== Cavia porcellus Uncharacterized protein (Ddx3x) [H0VP03] ==

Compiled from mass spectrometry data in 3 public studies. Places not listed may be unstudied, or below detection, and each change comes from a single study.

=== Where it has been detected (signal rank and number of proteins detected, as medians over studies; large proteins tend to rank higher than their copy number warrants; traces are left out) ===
• sclera	no. 360 of 6100 (1 study)
• choroid	no. 420 of 6700 (1 study)
• retina	no. 530 of 6600 (1 study)
• cochlea	no. 520 of 1300 (1 study)

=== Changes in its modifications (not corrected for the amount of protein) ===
• S90 phosphorylation (XP_005008692.3): left ventricle free wall of guinea pig hearts | aortic constriction plus isoproterenol heart failure vs sham control | 1.4-fold lower (n=4)